## DLD, Dihydrolipoyl dehydrogenase in Gallus gallus

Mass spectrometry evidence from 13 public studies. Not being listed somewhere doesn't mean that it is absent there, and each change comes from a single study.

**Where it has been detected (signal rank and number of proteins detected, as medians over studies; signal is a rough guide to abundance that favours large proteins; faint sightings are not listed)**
liver — rank 230 of 3300 (2 studies, 220 to 250)
chondrogenic micromass culture — rank 480 of 5900 (1 study)
breast muscle — rank 220 of 840 (2 studies, 190 to 240)
brain — rank 620 of 6300 (1 study)
DT40 cells — rank 630 of 5100 (2 studies, 610 to 650)
bursa of Fabricius (Gallus gallus with Reticuloendotheliosis virus) — rank 740 of 5600 (1 study)
skeletal muscle — rank 420 of 1000 (1 study)
midbrain — rank 1300 of 5800 (1 study)
embryonic fibroblasts — rank 800 of 2300 (1 study)

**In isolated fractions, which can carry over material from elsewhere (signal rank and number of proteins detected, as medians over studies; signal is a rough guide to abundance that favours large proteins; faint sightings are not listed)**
pectoralis major muscle, sarcoplasmic reticulum — rank 280 of 1700 (1 study)

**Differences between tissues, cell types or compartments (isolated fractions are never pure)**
migrasomes (trypsin) vs cell body — Gallus gallus embryo cells — 2.4x higher (n=2)